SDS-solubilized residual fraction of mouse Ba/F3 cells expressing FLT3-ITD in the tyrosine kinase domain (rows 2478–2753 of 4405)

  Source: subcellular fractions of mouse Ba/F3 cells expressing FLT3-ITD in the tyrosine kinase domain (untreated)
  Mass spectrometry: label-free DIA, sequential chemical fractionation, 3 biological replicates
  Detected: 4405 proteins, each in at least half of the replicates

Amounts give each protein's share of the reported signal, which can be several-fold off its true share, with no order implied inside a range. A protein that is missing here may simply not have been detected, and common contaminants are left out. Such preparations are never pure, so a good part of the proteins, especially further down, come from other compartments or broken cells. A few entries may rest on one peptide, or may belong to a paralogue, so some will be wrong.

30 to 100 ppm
Gene name	Description	Annotated in
Abcc4	ATP-binding cassette sub-family C member 4	basolateral cell membrane and apical cell membrane
Abraxas1	BRCA1-A complex subunit Abraxas 1	nucleus
Acp6	Lysophosphatidic acid phosphatase type 6	mitochondrion
Agpat1	1-acyl-sn-glycerol-3-phosphate acyltransferase alpha	endoplasmic reticulum
Alad	Delta-aminolevulinic acid dehydratase	cytoplasm and cytosol
Alg2	Alpha-1,3/1,6-mannosyltransferase ALG2	endoplasmic reticulum
Anapc7	Anaphase-promoting complex subunit 7	cytoplasm and cytoskeleton
Anln	Anillin	nucleus and cytoplasm
Anxa4	Annexin A4	zymogen granule membrane
Arhgap31	Rho GTPase-activating protein 31	cell projection and lamellipodium
Arid4b	AT-rich interactive domain-containing protein 4B	nucleus
Atf2	Cyclic AMP-dependent transcription factor ATF-2	nucleus and cytoplasm
Atp5pd	ATP synthase peripheral stalk subunit d, mitochondrial	mitochondrion
Atp6v1b2	V-type proton ATPase subunit B, brain isoform	apical cell membrane and melanosome
Auh	Methylglutaconyl-CoA hydratase, mitochondrial	mitochondrion
Bax	Apoptosis regulator BAX	mitochondrion and cytoplasm
Baz2b	Bromodomain adjacent to zinc finger domain protein 2B	nucleus
Bbx	HMG box transcription factor BBX	nucleus
Bclaf3	BCLAF1 and THRAP3 family member 3	mitochondrion
Bud23	18S rRNA (guanine-N(7))-methyltransferase	nucleus and nucleoplasm
Ccdc127	Coiled-coil domain-containing protein 127	
Ccna2	Cyclin-A2	nucleus and cytoplasm
Cd48	CD48 antigen	cell membrane and membrane raft
Cdk7	Cyclin-dependent kinase 7	nucleus and cytoplasm
Chchd7	Coiled-coil-helix-coiled-coil-helix domain-containing protein 7	mitochondrion
Chd1l	Chromodomain-helicase-DNA-binding protein 1-like	nucleus and chromosome
Cisd3	CDGSH iron-sulfur domain-containing protein 3, mitochondrial	mitochondrion
Ciz1		
Cmc1	COX assembly mitochondrial protein homolog	mitochondrion
Cnot10	CCR4-NOT transcription complex subunit 10	cytoplasm and nucleus
Cnot11	CCR4-NOT transcription complex subunit 11	cytoplasm and nucleus
Cnot3	CCR4-NOT transcription complex subunit 3	nucleus and cytoplasm
Cnot7	CCR4-NOT transcription complex subunit 7	nucleus and cytoplasm
Cops5	COP9 signalosome complex subunit 5	cytoplasm and cytosol
Cops8	COP9 signalosome complex subunit 8	cytoplasm and nucleus
Cox7a2l		
Csnk1a1	Casein kinase I isoform alpha	cytoplasm and cytoskeleton
Csnk2a2	Casein kinase II subunit alpha'	nucleus and cytoplasm
Cul1	Cullin-1	
Cwf19l1	CWF19-like protein 1	
Dbf4	Protein DBF4 homolog A	nucleus
Ddx20	Probable ATP-dependent RNA helicase DDX20	cytoplasm and nucleus
Def6	Differentially expressed in FDCP 6	cytoplasm and cell membrane
Dlg1	Disks large homolog 1	cell membrane and basolateral cell membrane
Dnajc17	DnaJ homolog subfamily C member 17	cytoplasm and nucleus
Dnajc21	DnaJ homolog subfamily C member 21	cytoplasm and nucleus
Ehd2	EH domain-containing protein 2	cell membrane and membrane
Ei24	Etoposide-induced protein 2.4	nucleus and cytoplasm
Eif4g3	Eukaryotic translation initiation factor 4 gamma 3	
Elac2	Zinc phosphodiesterase ELAC protein 2	mitochondrion and nucleus
Erg28	Ergosterol biosynthetic protein 28 homolog	endoplasmic reticulum
Ess2	Splicing factor ESS-2 homolog	nucleus
Exoc5	Exocyst complex component 5	cytoplasm and midbody
Faah	Fatty-acid amide hydrolase 1	endoplasmic reticulum and Golgi
Fam114a2	Protein FAM114A2	
Fam20b	Glycosaminoglycan xylosylkinase	Golgi
Fam50a	Protein FAM50A	nucleus
Fgfr1op		
Foxp1	Forkhead box protein P1	nucleus
Gm6096		
Gmfb	Glia maturation factor beta	
Gnas		
Gorasp2	Golgi reassembly-stacking protein 2	Golgi and endoplasmic reticulum
Grpel2	GrpE protein homolog 2, mitochondrial	mitochondrion
Gtf2e1	General transcription factor IIE subunit 1	nucleus
Gtf2e2	General transcription factor IIE subunit 2	nucleus
Gtf2h1	General transcription factor IIH subunit 1	nucleus
Gtf2h2	General transcription factor IIH subunit 2	nucleus
Gtf2h5	General transcription factor IIH subunit 5	nucleus and cytoplasm
Gys1	Glycogen [starch] synthase, muscle	
H2-D1		
Hpf1	Histone PARylation factor 1	chromosome and nucleus
Hs2st1	Heparan sulfate 2-O-sulfotransferase 1	Golgi
Iars		
Immp1l	Mitochondrial inner membrane protease subunit 1	mitochondrion
Ing4	Inhibitor of growth protein 4	nucleus
Ipo4	Importin-4	cytoplasm and nucleus
Isca2	Iron-sulfur cluster assembly 2 homolog, mitochondrial	mitochondrion
Kat6a	Histone acetyltransferase KAT6A	nucleus and nucleolus
Kdm6a	Lysine-specific demethylase 6A	nucleus
Kif4	Chromosome-associated kinesin KIF4	nucleus and chromosome
Lactb	Serine beta-lactamase-like protein LACTB, mitochondrial	mitochondrion
Lclat1	Lysocardiolipin acyltransferase 1	endoplasmic reticulum
Leng8	Leukocyte receptor cluster member 8 homolog	
Mafk	Transcription factor MafK	nucleus
Mbnl3	Muscleblind-like protein 3	nucleus and cytoplasm
Med23	Mediator of RNA polymerase II transcription subunit 23	nucleus
Mfn2	Mitofusin-2	mitochondrion
Mis18a	Protein Mis18-alpha	nucleus and chromosome
Mlxip	MLX-interacting protein	cytoplasm and nucleus
Mphosph6	M-phase phosphoprotein 6	nucleus and nucleolus
Mrpl28	Large ribosomal subunit protein bL28m	mitochondrion
Mrpl43	Large ribosomal subunit protein mL43	mitochondrion
Mrps10	Small ribosomal subunit protein uS10m	mitochondrion
Mrps17	Small ribosomal subunit protein uS17m	mitochondrion
Mrps18a	Large ribosomal subunit protein mL66	mitochondrion
Msl2	E3 ubiquitin-protein ligase MSL2	nucleus and chromosome
Mtch1	Mitochondrial carrier homolog 1	mitochondrion
Mtpap	Poly(A) RNA polymerase, mitochondrial	cytoplasm and mitochondrion
Ncapd3	Condensin-2 complex subunit D3	nucleus
Ndufa11	NADH dehydrogenase [ubiquinone] 1 alpha subcomplex subunit 11	mitochondrion
Ndufab1	Acyl carrier protein, mitochondrial	mitochondrion
Nelfe	Negative elongation factor E	nucleus and chromosome
Nfya	Nuclear transcription factor Y subunit alpha	nucleus
Nmd3	60S ribosomal export protein NMD3	cytoplasm and nucleus
Nme1	Nucleoside diphosphate kinase A	cytoplasm and nucleus
Nosip	Nitric oxide synthase-interacting protein	cytoplasm and nucleus
Osbp	Oxysterol-binding protein 1	cytoplasm and cytosol
Palm	Paralemmin-1	cell membrane and cell projection
Pcid2	PCI domain-containing protein 2	cytoplasm and nucleus
Pdcd4	Programmed cell death protein 4	nucleus and cytoplasm
Pex16	Peroxisomal membrane protein PEX16	peroxisome
Plpbp	Pyridoxal phosphate homeostasis protein	
Pmpca	Mitochondrial-processing peptidase subunit alpha	mitochondrion
Pol		
Poldip2	Polymerase delta-interacting protein 2	mitochondrion and nucleus
Pole	DNA polymerase epsilon catalytic subunit A	nucleus
Ppm1d	Protein phosphatase 1D	nucleus and cytoplasm
Prkar1a	cAMP-dependent protein kinase type I-alpha regulatory subunit	cell membrane
Prps2	Ribose-phosphate pyrophosphokinase 2	
Pym1	Partner of Y14 and mago	cytoplasm and nucleus
Rab17	Ras-related protein Rab-17	recycling endosome membrane and melanosome
Rab32	Ras-related protein Rab-32	mitochondrion and cytoplasmic vesicle
Rdh13	Retinol dehydrogenase 13	mitochondrion
Rexo2	Oligoribonuclease, mitochondrial	mitochondrion and cytoplasm
Rhot2	Mitochondrial Rho GTPase 2	mitochondrion
Rnaseh2b	Ribonuclease H2 subunit B	nucleus
Rnpc3	RNA-binding region-containing protein 3	nucleus
Sap30l	Histone deacetylase complex subunit SAP30L	nucleus and nucleolus
Scaf8	SR-related and CTD-associated factor 8	nucleus
Sco1	Protein SCO1 homolog, mitochondrial	mitochondrion
Selenot	Thioredoxin reductase-like selenoprotein T	endoplasmic reticulum
Serpinf1	Pigment epithelium-derived factor	secreted and melanosome
Setd2	Histone-lysine N-methyltransferase SETD2	nucleus and chromosome
Sh3bgrl3	SH3 domain-binding glutamic acid-rich-like protein 3	cytoplasm and cytosol
Shmt1	Serine hydroxymethyltransferase, cytosolic	cytoplasm
Sirt7	NAD-dependent protein deacetylase sirtuin-7	nucleus and nucleolus
Skap2	Src kinase-associated phosphoprotein 2	cytoplasm
Slc16a1	Monocarboxylate transporter 1	cell membrane and basolateral cell membrane
Slc22a3	Solute carrier family 22 member 3	cell membrane and apical cell membrane
Slc25a13	Electrogenic aspartate/glutamate antiporter SLC25A13, mitochondrial	mitochondrion
Slc35b2	Adenosine 3'-phospho 5'-phosphosulfate transporter 1	Golgi
Slc39a7	Zinc transporter SLC39A7	endoplasmic reticulum and Golgi
Slk	STE20-like serine/threonine-protein kinase	cytoplasm
Soat1	Sterol O-acyltransferase 1	endoplasmic reticulum
Sod1	Superoxide dismutase [Cu-Zn]	cytoplasm and nucleus
Sp1	Transcription factor Sp1	nucleus and cytoplasm
Spg7	Mitochondrial inner membrane m-AAA protease component paraplegin	mitochondrion
Sqle	Squalene monooxygenase	microsome membrane and endoplasmic reticulum
Stau1	Double-stranded RNA-binding protein Staufen homolog 1	cytoplasm and rough endoplasmic reticulum
Stim2	Stromal interaction molecule 2	endoplasmic reticulum
Strip1	Striatin-interacting protein 1	cytoplasm
Stx8	Syntaxin-8	membrane
Stxbp5	Syntaxin-binding protein 5	cytoplasm and cell membrane
Suco	SUN domain-containing ossification factor	rough endoplasmic reticulum membrane
Tada1	Transcriptional adapter 1	nucleus
Taf3	Transcription initiation factor TFIID subunit 3	nucleus
Taf7	Transcription initiation factor TFIID subunit 7	nucleus
Tbc1d15	TBC1 domain family member 15	cytoplasm
Tbl1x	F-box-like/WD repeat-containing protein TBL1X	nucleus
Tbrg1	Transforming growth factor beta regulator 1	nucleus
Terf2	Telomeric repeat-binding factor 2	nucleus and chromosome
Timm29	Mitochondrial import inner membrane translocase subunit Tim29	mitochondrion
Tm9sf2	Transmembrane 9 superfamily member 2	endosome membrane and Golgi
Toe1	Target of EGR1 protein 1	nucleus and nucleolus
Trappc3	Trafficking protein particle complex subunit 3	Golgi and endoplasmic reticulum
Trim33	E3 ubiquitin-protein ligase TRIM33	nucleus
Trmt2a	tRNA (uracil-5-)-methyltransferase homolog A	cytoplasm and cytosol
Tsg101	Tumor susceptibility gene 101 protein	cytoplasm and early endosome membrane
Tsn	Translin	cytoplasm and nucleus
Tssc4	U5 small nuclear ribonucleoprotein TSSC4	nucleus and cytoplasm
Tubgcp2	Gamma-tubulin complex component 2	cytoplasm and cytoskeleton
Ube2d2	Ubiquitin-conjugating enzyme E2 D2	
Ubp1	Upstream-binding protein 1	nucleus
Ubqln4	Ubiquilin-4	nucleus and cytoplasm
Usp19	Ubiquitin carboxyl-terminal hydrolase 19	endoplasmic reticulum
Vmp1	Vacuole membrane protein 1	endoplasmic reticulum and cell membrane
Vps29	Vacuolar protein sorting-associated protein 29	cytoplasm and membrane
Vps36	Vacuolar protein-sorting-associated protein 36	cytoplasm and endosome
Wac	WW domain-containing adapter protein with coiled-coil	nucleus
Wasf2	Actin-binding protein WASF2	cytoplasm and cytoskeleton
Wdr83	WD repeat domain-containing protein 83	cytoplasm and lysosome
Xrcc6	X-ray repair cross-complementing protein 6	nucleus and chromosome
Yif1b	Protein YIF1B	endoplasmic reticulum and Golgi
Zcchc9	Zinc finger CCHC domain-containing protein 9	nucleus and nucleolus
Zfp91	E3 ubiquitin-protein ligase ZFP91	nucleus

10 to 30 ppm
Gene name	Protein	Annotated in
Actr5	Actin-related protein 5	nucleus
Agpat2	1-acyl-sn-glycerol-3-phosphate acyltransferase beta	endoplasmic reticulum
Akr1a1	Aldo-keto reductase family 1 member A1	cytoplasm and cytosol
Alyref2	Aly/REF export factor 2	nucleus and cytoplasm
Ap1s1	AP-1 complex subunit sigma-1A	Golgi and cytoplasmic vesicle membrane
Arid1b	AT-rich interactive domain-containing protein 1B	nucleus
Atp6v1h	V-type proton ATPase subunit H	cytoplasmic vesicle and clathrin-coated vesicle membrane
Bod1l	Biorientation of chromosomes in cell division protein 1-like 1	chromosome
Bola2	BolA-like protein 2	cytoplasm and nucleus
Ccnb1	G2/mitotic-specific cyclin-B1	cytoplasm and nucleus
Cenpu	Centromere protein U	cytoplasm and nucleus
Cmpk1	UMP-CMP kinase	nucleus and cytoplasm
Commd2	COMM domain-containing protein 2	cytoplasm
Cox14	Cytochrome c oxidase assembly protein COX14	mitochondrion
Cxxc5	CXXC-type zinc finger protein 5	nucleus and cytoplasm
Dctn6	Dynactin subunit 6	cytoplasm and cytoskeleton
Dhx35		
Dnajc1	DnaJ homolog subfamily C member 1	endoplasmic reticulum and nucleus
Elmsan1		
Eml2	Echinoderm microtubule-associated protein-like 2	cytoplasm and cytoskeleton
Eps15	Epidermal growth factor receptor substrate 15	cytoplasm and cell membrane
Ergic3	Endoplasmic reticulum-Golgi intermediate compartment protein 3	endoplasmic reticulum and Golgi
Exoc4	Exocyst complex component 4	midbody and midbody ring
Exoc7	Exocyst complex component 7	cytoplasm and cytosol
Far2	Fatty acyl-CoA reductase 2	peroxisome
Fkbp5	Peptidyl-prolyl cis-trans isomerase FKBP5	cytoplasm and nucleus
Glipr2	Golgi-associated plant pathogenesis-related protein 1	Golgi
Gm6133		
Gnpat	Dihydroxyacetone phosphate acyltransferase	peroxisome
Gstp1	Glutathione S-transferase P 1	cytoplasm and mitochondrion
Inpp5d	Phosphatidylinositol 3,4,5-trisphosphate 5-phosphatase 1	cytoplasm and cell membrane
Kdm2b	Lysine-specific demethylase 2B	nucleus and nucleolus
Kif18b	Kinesin-like protein KIF18B	nucleus and cytoplasm
Lims1	LIM and senescent cell antigen-like-containing domain protein 1	cell junction and focal adhesion
Lrrfip2	Leucine-rich repeat flightless-interacting protein 2	
Lss	Lanosterol synthase	endoplasmic reticulum
Macf1		
Mark2	Serine/threonine-protein kinase MARK2	cell membrane and lateral cell membrane
Med14	Mediator of RNA polymerase II transcription subunit 14	nucleus
Mettl3	N(6)-adenosine-methyltransferase catalytic subunit METTL3	nucleus and cytoplasm
Mff	Mitochondrial fission factor	mitochondrion and peroxisome
Mmgt1	ER membrane protein complex subunit 5	endoplasmic reticulum and Golgi
Mrpl1	Large ribosomal subunit protein uL1m	mitochondrion
Mylk	Myosin light chain kinase, smooth muscle	cytoplasm and cell projection
Myo1c	Unconventional myosin-Ic	cytoplasm and nucleus
Ndufb2	NADH dehydrogenase [ubiquinone] 1 beta subcomplex subunit 2, mitochondrial	mitochondrion
Nelfcd	Negative elongation factor D	nucleus
Nfrkb	Nuclear factor related to kappa-B-binding protein	nucleus
Nkapd1		
Nthl1	Endonuclease III-like protein 1	nucleus and mitochondrion
Nubpl	Iron-sulfur cluster transfer protein NUBPL	mitochondrion
Oga	Protein O-GlcNAcase	cytoplasm and nucleus
Pacsin2	Protein kinase C and casein kinase substrate in neurons protein 2	cytoplasm and cytoskeleton
Pcca	Propionyl-CoA carboxylase alpha chain, mitochondrial	mitochondrion
Pck2	Phosphoenolpyruvate carboxykinase [GTP], mitochondrial	mitochondrion
Pdcd6	Programmed cell death protein 6	endoplasmic reticulum and cytoplasmic vesicle
Pdss1	All trans-polyprenyl-diphosphate synthase PDSS1	mitochondrion
Pigg		
Pih1d1	PIH1 domain-containing protein 1	nucleus
Plod1	Procollagen-lysine,2-oxoglutarate 5-dioxygenase 1	rough endoplasmic reticulum membrane
Pold3	DNA polymerase delta subunit 3	cytoplasm and nucleus
Polr2m	DNA-directed RNA polymerase II subunit GRINL1A	nucleus
Ppat	Amidophosphoribosyltransferase	
Rala	Ras-related protein Ral-A	cell membrane and cleavage furrow
Rbm12b2	RNA-binding protein 12B-B	
Rbm33	RNA-binding protein 33	nucleus and cytoplasm
Reep5	Receptor expression-enhancing protein 5	endoplasmic reticulum and sarcoplasmic reticulum membrane
Rnf114	E3 ubiquitin-protein ligase RNF114	cytoplasm and nucleus
Sgo2		
Slc25a10	Mitochondrial dicarboxylate carrier	mitochondrion
Slc27a4	Long-chain fatty acid transport protein 4	endoplasmic reticulum
Smap2	Stromal membrane-associated protein 2	cytoplasm
Spindoc	Spindlin interactor and repressor of chromatin-binding protein	nucleus and chromosome
Spty2d1	Protein SPT2 homolog	nucleus and nucleolus
St3gal2	CMP-N-acetylneuraminate-beta-galactosamide-alpha-2,3-sialyltransferase 2	Golgi and secreted
Tada3	Transcriptional adapter 3	nucleus
Taf5	Transcription initiation factor TFIID subunit 5	nucleus
Tdrd7	Tudor domain-containing protein 7	cytoplasm
Tha1		
Thumpd1	THUMP domain-containing protein 1	
Tpd52l2	Tumor protein D54	
Tpp2	Tripeptidyl-peptidase 2	cytoplasm and nucleus
Tram1	Translocating chain-associated membrane protein 1	endoplasmic reticulum
Trim56	E3 ubiquitin-protein ligase TRIM56	cytoplasm
Txlna	Alpha-taxilin	
Usf1	Upstream stimulatory factor 1	nucleus
Usf2	Upstream stimulatory factor 2	nucleus
Vta1	Vacuolar protein sorting-associated protein VTA1 homolog	cytoplasm and endosome membrane
Yju2	Splicing factor YJU2	nucleus
Zmynd11	Zinc finger MYND domain-containing protein 11	nucleus and chromosome